**SYNCRIP (Synaptotagmin binding cytoplasmic RNA interacting protein), Equus caballus**

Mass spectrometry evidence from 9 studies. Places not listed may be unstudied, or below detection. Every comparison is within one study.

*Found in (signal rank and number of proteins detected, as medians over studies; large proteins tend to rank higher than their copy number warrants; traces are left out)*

endometrium; #360 of 2000 (1 study)
yolk sac fluid; #210 of 660 (1 study)
synovial fluid; #290 of 670 (1 study)
myofibroblasts; #640 of 3200 (1 study)
superficial digital flexor tendon; #1000 of 4600 (1 study)
right atrium; #1100 of 3900 (2 studies, 710 to 1400)
left ventricle; #1000 of 3600 (2 studies, 700 to 1400)
common digital extensor tendon; #1100 of 3800 (1 study)
right ventricle; #1400 of 4600 (1 study)
deep digital flexor tendon; #1300 of 3900 (1 study)
left atrium; #1300 of 3100 (3 studies, 740 to 1500)
articular cartilage; #1400 of 3000 (1 study)